## Yersinia pestis folD (Bifunctional protein FolD)

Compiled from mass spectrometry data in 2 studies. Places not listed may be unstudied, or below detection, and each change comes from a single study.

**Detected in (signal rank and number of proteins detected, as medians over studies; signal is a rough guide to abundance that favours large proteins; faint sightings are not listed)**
- cultured cells; rank 580 of 1600 (1 study)
- flea proventriculus (Yersinia pestis with Xenopsylla cheopis); rank 720 of 1300 (1 study)

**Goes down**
- Yersinia pestis KIM10+ grown in LB broth at 37 °C to mid-exponential phase; hdfR deletion vs wild type, grown at 37 °C: 1.5x (n=5)